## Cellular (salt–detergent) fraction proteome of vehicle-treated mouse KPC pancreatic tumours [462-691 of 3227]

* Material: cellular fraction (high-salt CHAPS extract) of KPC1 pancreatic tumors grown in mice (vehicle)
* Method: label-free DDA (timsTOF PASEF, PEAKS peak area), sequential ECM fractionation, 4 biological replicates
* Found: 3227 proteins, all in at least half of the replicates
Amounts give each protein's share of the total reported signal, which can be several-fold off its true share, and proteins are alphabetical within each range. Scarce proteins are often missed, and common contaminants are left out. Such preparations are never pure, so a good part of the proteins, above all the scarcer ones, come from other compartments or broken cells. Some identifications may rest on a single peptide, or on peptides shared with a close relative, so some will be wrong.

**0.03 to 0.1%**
{"Gene": "Acta2", "Annotated in": "cytoplasm and cytoskeleton"}
{"Gene": "Adsl", "Annotated in": ""}
{"Gene": "Ak3", "Annotated in": "mitochondrion"}
{"Gene": "Akr1b8", "Annotated in": "cytoplasm"}
{"Gene": "Aldh1a2", "Annotated in": "cytoplasm"}
{"Gene": "Aldh1l1", "Annotated in": "cytoplasm and cytosol"}
{"Gene": "Arpc3", "Annotated in": "cytoplasm and cytoskeleton"}
{"Gene": "Atp2a2", "Annotated in": "endoplasmic reticulum and sarcoplasmic reticulum membrane"}
{"Gene": "Atp5f1d", "Annotated in": "mitochondrion"}
{"Gene": "Calu", "Annotated in": "endoplasmic reticulum and Golgi"}
{"Gene": "Capn1", "Annotated in": "cytoplasm and cell membrane"}
{"Gene": "Cat", "Annotated in": "peroxisome"}
{"Gene": "Ckb", "Annotated in": "cytoplasm and cytosol"}
{"Gene": "Col18a1", "Annotated in": "secreted and extracellular space"}
{"Gene": "Cotl1", "Annotated in": "cytoplasm and cytoskeleton"}
{"Gene": "Crip2", "Annotated in": ""}
{"Gene": "Cstb", "Annotated in": "cytoplasm"}
{"Gene": "Ddx17", "Annotated in": "nucleus and nucleolus"}
{"Gene": "Ddx39b", "Annotated in": "nucleus and cytoplasm"}
{"Gene": "Dhx15", "Annotated in": "nucleus and nucleolus"}
{"Gene": "Eef1b", "Annotated in": ""}
{"Gene": "Eftud2", "Annotated in": "nucleus"}
{"Gene": "Eif2a", "Annotated in": ""}
{"Gene": "Eif3i", "Annotated in": "cytoplasm"}
{"Gene": "Eif3m", "Annotated in": "cytoplasm"}
{"Gene": "Epb41l2", "Annotated in": "cytoplasm and cytoskeleton"}
{"Gene": "Erp44", "Annotated in": "endoplasmic reticulum"}
{"Gene": "Etfb", "Annotated in": "mitochondrion"}
{"Gene": "Fabp5", "Annotated in": "cytoplasm and nucleus"}
{"Gene": "Farsb", "Annotated in": "cytoplasm"}
{"Gene": "Fbl", "Annotated in": "nucleus and nucleolus"}
{"Gene": "Fkbp1a", "Annotated in": "cytoplasm and cytosol"}
{"Gene": "G3bp1", "Annotated in": "cytoplasm and cytosol"}
{"Gene": "Gpd2", "Annotated in": "mitochondrion"}
{"Gene": "Gpx1", "Annotated in": "cytoplasm and mitochondrion"}
{"Gene": "Gsr", "Annotated in": "mitochondrion and cytoplasm"}
{"Gene": "Gss", "Annotated in": ""}
{"Gene": "Gstm1", "Annotated in": "cytoplasm"}
{"Gene": "H1-2", "Annotated in": "nucleus and chromosome"}
{"Gene": "H1-3", "Annotated in": "nucleus and chromosome"}
{"Gene": "H2az1", "Annotated in": "nucleus and chromosome"}
{"Gene": "H6pd", "Annotated in": "endoplasmic reticulum"}
{"Gene": "Hnrnpa0", "Annotated in": "nucleus"}
{"Gene": "Hspa4l", "Annotated in": "cytoplasm and nucleus"}
{"Gene": "Iars1", "Annotated in": "cytoplasm and cytosol"}
{"Gene": "Iigp1", "Annotated in": "cytoplasm and nucleus"}
{"Gene": "Ilk", "Annotated in": "cell junction and focal adhesion"}
{"Gene": "Impdh2", "Annotated in": "cytoplasm and nucleus"}
{"Gene": "Itih2", "Annotated in": "secreted"}
{"Gene": "Lgals3bp", "Annotated in": "secreted and extracellular space"}
{"Gene": "Lrrc59", "Annotated in": "microsome membrane and endoplasmic reticulum"}
{"Gene": "Lum", "Annotated in": "secreted and extracellular space"}
{"Gene": "Mapk3", "Annotated in": "cytoplasm and nucleus"}
{"Gene": "Nans", "Annotated in": "cytoplasm"}
{"Gene": "Ndrg1", "Annotated in": "cytoplasm and cytosol"}
{"Gene": "Ndufs1", "Annotated in": "mitochondrion"}
{"Gene": "Nono", "Annotated in": "nucleus and nucleolus"}
{"Gene": "Npepps", "Annotated in": "cytoplasm and cytosol"}
{"Gene": "Oxct1", "Annotated in": "mitochondrion"}
{"Gene": "Pdha1", "Annotated in": "mitochondrion"}
{"Gene": "Plg", "Annotated in": "secreted"}
{"Gene": "Prkcsh", "Annotated in": "endoplasmic reticulum"}
{"Gene": "Psat1", "Annotated in": ""}
{"Gene": "Psma2", "Annotated in": "cytoplasm and nucleus"}
{"Gene": "Psmb2", "Annotated in": "cytoplasm and nucleus"}
{"Gene": "Psmc2", "Annotated in": "cytoplasm"}
{"Gene": "Psmc3", "Annotated in": "cytoplasm and nucleus"}
{"Gene": "Psmc5", "Annotated in": "cytoplasm and nucleus"}
{"Gene": "Psmc6", "Annotated in": "cytoplasm and nucleus"}
{"Gene": "Psmd3", "Annotated in": ""}
{"Gene": "Psmd6", "Annotated in": ""}
{"Gene": "Pura", "Annotated in": "nucleus"}
{"Gene": "Pygb", "Annotated in": ""}
{"Gene": "Qars1", "Annotated in": "cytoplasm and cytosol"}
{"Gene": "Rac1", "Annotated in": "cell membrane and melanosome"}
{"Gene": "Rpl26", "Annotated in": "cytoplasm"}
{"Gene": "Rpl31", "Annotated in": "cytoplasm"}
{"Gene": "Rpl32", "Annotated in": "cytoplasm"}
{"Gene": "Rpl37a", "Annotated in": "cytoplasm"}
{"Gene": "Rpl8", "Annotated in": "cytoplasm"}
{"Gene": "Rps10", "Annotated in": "cytoplasm and nucleus"}
{"Gene": "Rtcb", "Annotated in": "nucleus and cytoplasm"}
{"Gene": "Ruvbl2", "Annotated in": "nucleus and nucleoplasm"}
{"Gene": "Sec31a", "Annotated in": "cytoplasm and cytoplasmic vesicle"}
{"Gene": "Septin9", "Annotated in": "cytoplasm and cytoskeleton"}
{"Gene": "Serpina1e", "Annotated in": "secreted"}
{"Gene": "Sf3b3", "Annotated in": "nucleus"}
{"Gene": "Slc3a2", "Annotated in": "apical cell membrane and cell membrane"}
{"Gene": "Snx2", "Annotated in": "early endosome membrane and cell projection"}
{"Gene": "Srsf3", "Annotated in": "nucleus and cytoplasm"}
{"Gene": "Stip1", "Annotated in": "cytoplasm and nucleus"}
{"Gene": "Strap", "Annotated in": "cytoplasm and nucleus"}
{"Gene": "Suclg1", "Annotated in": "mitochondrion"}
{"Gene": "Suclg2", "Annotated in": "mitochondrion"}
{"Gene": "Tmed10", "Annotated in": "endoplasmic reticulum and Golgi"}
{"Gene": "Trim28", "Annotated in": "nucleus"}
{"Gene": "Vtn", "Annotated in": "secreted and extracellular space"}
{"Gene": "Xdh", "Annotated in": "cytoplasm and peroxisome"}
{"Gene": "Xpnpep1", "Annotated in": "cytoplasm and cytosol"}

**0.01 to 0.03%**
{"Symbol": "Acadvl", "Annotated in": "mitochondrion"}
{"Symbol": "Acot7", "Annotated in": "cytoplasm and cytosol"}
{"Symbol": "Aldh1a1", "Annotated in": "cytoplasm and cytosol"}
{"Symbol": "Aldh1a3", "Annotated in": "cytoplasm"}
{"Symbol": "Anp32b", "Annotated in": "nucleus"}
{"Symbol": "Anp32e", "Annotated in": "cytoplasm and nucleus"}
{"Symbol": "Anxa7", "Annotated in": ""}
{"Symbol": "Ap2b1", "Annotated in": "cell membrane and membrane"}
{"Symbol": "Ap2m1", "Annotated in": "cell membrane and membrane"}
{"Symbol": "Apex1", "Annotated in": "nucleus and nucleolus"}
{"Symbol": "Apoa4", "Annotated in": "secreted"}
{"Symbol": "Arf1", "Annotated in": "Golgi and synapse"}
{"Symbol": "Arf4", "Annotated in": "Golgi and membrane"}
{"Symbol": "Atp5pb", "Annotated in": "mitochondrion"}
{"Symbol": "Atp5pd", "Annotated in": "mitochondrion"}
{"Symbol": "Ca2", "Annotated in": "cytoplasm and cell membrane"}
{"Symbol": "Casp3", "Annotated in": "cytoplasm"}
{"Symbol": "Cdh17", "Annotated in": "cell membrane"}
{"Symbol": "Cndp2", "Annotated in": "cytoplasm"}
{"Symbol": "Cnn3", "Annotated in": ""}
{"Symbol": "Colgalt1", "Annotated in": "endoplasmic reticulum"}
{"Symbol": "Coro1b", "Annotated in": "cytoplasm and cytoskeleton"}
{"Symbol": "Cox4i1", "Annotated in": "mitochondrion"}
{"Symbol": "Cryz", "Annotated in": "cytoplasm"}
{"Symbol": "Csnk2a1", "Annotated in": "nucleus"}
{"Symbol": "Csrp1", "Annotated in": "nucleus"}
{"Symbol": "Cyfip1", "Annotated in": "cytoplasm and perinuclear region"}
{"Symbol": "Dbi", "Annotated in": "endoplasmic reticulum and Golgi"}
{"Symbol": "Dcps", "Annotated in": "cytoplasm and nucleus"}
{"Symbol": "Ddx1", "Annotated in": "nucleus and cytoplasm"}
{"Symbol": "Ddx21", "Annotated in": "nucleus and nucleolus"}
{"Symbol": "Decr1", "Annotated in": "mitochondrion"}
{"Symbol": "Dlat", "Annotated in": "mitochondrion"}
{"Symbol": "Dnpep", "Annotated in": "cytoplasm"}
{"Symbol": "Dync1i2", "Annotated in": "cytoplasm and cytoskeleton"}
{"Symbol": "Dynll1", "Annotated in": "cytoplasm and cytoskeleton"}
{"Symbol": "Eci1", "Annotated in": "mitochondrion"}
{"Symbol": "Ehd1", "Annotated in": "recycling endosome membrane and early endosome membrane"}
{"Symbol": "Eif3d", "Annotated in": "cytoplasm"}
{"Symbol": "Eif3e", "Annotated in": "cytoplasm and nucleus"}
{"Symbol": "Eif4a3", "Annotated in": "nucleus and cytoplasm"}
{"Symbol": "Eif5a", "Annotated in": "cytoplasm and nucleus"}
{"Symbol": "Eif6", "Annotated in": "cytoplasm and nucleus"}
{"Symbol": "Etf1", "Annotated in": "cytoplasm"}
{"Symbol": "Etfdh", "Annotated in": "mitochondrion"}
{"Symbol": "Gclc", "Annotated in": ""}
{"Symbol": "Gdi1", "Annotated in": "cytoplasm and Golgi"}
{"Symbol": "Gfpt1", "Annotated in": ""}
{"Symbol": "Glg1", "Annotated in": "cell membrane and Golgi"}
{"Symbol": "Glod4", "Annotated in": "mitochondrion"}
{"Symbol": "Gls", "Annotated in": "mitochondrion and cytoplasm"}
{"Symbol": "Gmps", "Annotated in": "cytoplasm and cytosol"}
{"Symbol": "Gnb2", "Annotated in": "cytoplasm and perinuclear region"}
{"Symbol": "Gusb", "Annotated in": "lysosome and endoplasmic reticulum"}
{"Symbol": "H2-D1", "Annotated in": "membrane"}
{"Symbol": "H3c2", "Annotated in": "nucleus and chromosome"}
{"Symbol": "Hars1", "Annotated in": "cytoplasm"}
{"Symbol": "Hint1", "Annotated in": "cytoplasm and nucleus"}
{"Symbol": "Hnrnpc", "Annotated in": "nucleus"}
{"Symbol": "Hnrnpd", "Annotated in": "nucleus and cytoplasm"}
{"Symbol": "Hnrnpul2", "Annotated in": "nucleus"}
{"Symbol": "Hprt1", "Annotated in": "cytoplasm"}
{"Symbol": "Hrg", "Annotated in": "secreted"}
{"Symbol": "Hsd17b10", "Annotated in": "mitochondrion"}
{"Symbol": "Hsd17b12", "Annotated in": "endoplasmic reticulum"}
{"Symbol": "Hsph1", "Annotated in": "cytoplasm and nucleus"}
{"Symbol": "Ilf2", "Annotated in": "nucleus and nucleolus"}
{"Symbol": "Isg15", "Annotated in": "cytoplasm and secreted"}
{"Symbol": "Itgam", "Annotated in": "cell membrane and membrane raft"}
{"Symbol": "Itgb2", "Annotated in": "cell membrane and membrane raft"}
{"Symbol": "Lasp1", "Annotated in": "cytoplasm and cell cortex"}
{"Symbol": "Mapre1", "Annotated in": "cytoplasm and cytoskeleton"}
{"Symbol": "Mpo", "Annotated in": "lysosome"}
{"Symbol": "Mrc1", "Annotated in": "endosome membrane and cell membrane"}
{"Symbol": "Myl12b", "Annotated in": ""}
{"Symbol": "Nampt", "Annotated in": "nucleus and cytoplasm"}
{"Symbol": "Ncam1", "Annotated in": "cell membrane"}
{"Symbol": "Nedd4", "Annotated in": "cytoplasm and nucleus"}
{"Symbol": "Nme1", "Annotated in": "cytoplasm and nucleus"}
{"Symbol": "Nop56", "Annotated in": "nucleus and nucleolus"}
{"Symbol": "Otub1", "Annotated in": "cytoplasm"}
{"Symbol": "Pafah1b1", "Annotated in": "cytoplasm and cytoskeleton"}
{"Symbol": "Paics", "Annotated in": ""}
{"Symbol": "Pak2", "Annotated in": "cytoplasm and nucleus"}
{"Symbol": "Pcbp2", "Annotated in": "nucleus and cytoplasm"}
{"Symbol": "Pck2", "Annotated in": "mitochondrion"}
{"Symbol": "Pcyox1", "Annotated in": "lysosome"}
{"Symbol": "Pfas", "Annotated in": "cytoplasm"}
{"Symbol": "Picalm", "Annotated in": "cell membrane and membrane"}
{"Symbol": "Pitrm1", "Annotated in": "mitochondrion"}
{"Symbol": "Prdx3", "Annotated in": "mitochondrion and cytoplasm"}
{"Symbol": "Psap", "Annotated in": "secreted and lysosome"}
{"Symbol": "Psmb8", "Annotated in": "cytoplasm and nucleus"}
{"Symbol": "Psmc4", "Annotated in": "cytoplasm and nucleus"}
{"Symbol": "Psmd4", "Annotated in": ""}
{"Symbol": "Psmd5", "Annotated in": ""}
{"Symbol": "Psme1", "Annotated in": ""}
{"Symbol": "Ptges3", "Annotated in": "cytoplasm"}
{"Symbol": "Rab1b", "Annotated in": "cytoplasm and membrane"}
{"Symbol": "Rangap1", "Annotated in": "cytoplasm and nucleus"}
{"Symbol": "Rbm3", "Annotated in": "nucleus and cytoplasm"}
{"Symbol": "Rbp2", "Annotated in": "cytoplasm"}
{"Symbol": "Rpl13a", "Annotated in": "cytoplasm"}
{"Symbol": "Rpl18a", "Annotated in": "cytoplasm"}
{"Symbol": "Rpl23a", "Annotated in": "cytoplasm and nucleus"}
{"Symbol": "Rpl27a", "Annotated in": "cytoplasm"}
{"Symbol": "Rpl28", "Annotated in": "cytoplasm"}
{"Symbol": "Rpl35", "Annotated in": "cytoplasm"}
{"Symbol": "Rpl9", "Annotated in": "cytoplasm"}
{"Symbol": "Rplp1", "Annotated in": ""}
{"Symbol": "Rps13", "Annotated in": "cytoplasm and nucleus"}
{"Symbol": "Rps19", "Annotated in": "cytoplasm and nucleus"}
{"Symbol": "Rps23", "Annotated in": "cytoplasm and cytosol"}
{"Symbol": "Rtn3", "Annotated in": "endoplasmic reticulum and Golgi"}
{"Symbol": "Septin11", "Annotated in": "cytoplasm and cytoskeleton"}
{"Symbol": "Set", "Annotated in": "cytoplasm and cytosol"}
{"Symbol": "Snrpd3", "Annotated in": "cytoplasm and cytosol"}
{"Symbol": "Ssb", "Annotated in": "nucleus"}
{"Symbol": "Tardbp", "Annotated in": "nucleus and cytoplasm"}
{"Symbol": "Thop1", "Annotated in": "cytoplasm"}
{"Symbol": "Tmsb10", "Annotated in": "cytoplasm and cytoskeleton"}
{"Symbol": "Tpp1", "Annotated in": "lysosome and melanosome"}
{"Symbol": "Tpp2", "Annotated in": "cytoplasm and nucleus"}
{"Symbol": "Tsn", "Annotated in": "cytoplasm and nucleus"}
{"Symbol": "Ttll12", "Annotated in": "cytoplasm and midbody"}
{"Symbol": "Tubb6", "Annotated in": "cytoplasm and cytoskeleton"}
{"Symbol": "Ugt1a7", "Annotated in": "endoplasmic reticulum"}
{"Symbol": "Uso1", "Annotated in": "cytoplasm and cytosol"}
{"Symbol": "Usp14", "Annotated in": "cytoplasm and cell membrane"}
{"Symbol": "Usp5", "Annotated in": "cytoplasm and stress granule"}
{"Symbol": "Yars1", "Annotated in": "cytoplasm and nucleus"}